== RID1, Pre-mRNA-splicing factor ATP-dependent RNA helicase DEAH10, Arabidopsis thaliana ==

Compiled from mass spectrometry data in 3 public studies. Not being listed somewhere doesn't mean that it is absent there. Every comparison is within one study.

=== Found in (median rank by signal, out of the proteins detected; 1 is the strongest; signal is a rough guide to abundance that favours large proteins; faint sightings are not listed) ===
• seedling: rank 4100 of 6100 (1 study)

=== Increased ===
• imbibed (48 h) vs after-ripened seeds, monosomal fraction — seeds of Arabidopsis thaliana accession Col-0 — 4-fold (n=3)
• imbibed (48 h) vs freshly harvested seeds, polysomal fraction — seeds of Arabidopsis thaliana accession Col-0 — 4.5-fold (n=3)

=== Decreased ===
• Cvi-0 vs Col-0, imbibed seeds, monosomal fraction — seeds of Arabidopsis thaliana accession Cvi-0 vs seeds of Arabidopsis thaliana accession Col-0 — 2.6-fold (n=3)

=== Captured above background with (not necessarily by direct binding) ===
• AP1 pull-down vs YFP alone — GFP-trap pull-downs from nuclei of Arabidopsis thaliana shoot tissue — 5.5-fold (n=3)
• CHR4 pull-down vs YFP alone — GFP-trap pull-downs from nuclei of Arabidopsis thaliana shoot tissue — 9.1-fold (n=3)